**Equus caballus EPB41L3 – erythrocyte membrane protein band 4.1-like 3**

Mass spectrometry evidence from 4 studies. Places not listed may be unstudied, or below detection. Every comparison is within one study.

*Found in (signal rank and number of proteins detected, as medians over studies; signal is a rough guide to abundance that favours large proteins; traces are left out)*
right ventricle: #280 of 4600 (1 study)
left ventricle: #440 of 3600 (2 studies, 230 to 650)
right atrium: #580 of 3900 (2 studies, 370 to 790)
left atrium: #770 of 3100 (3 studies, 320 to 910)
superficial digital flexor tendon: #1200 of 4600 (1 study)
deep digital flexor tendon: #1200 of 3900 (1 study)
common digital extensor tendon: #1300 of 3800 (1 study)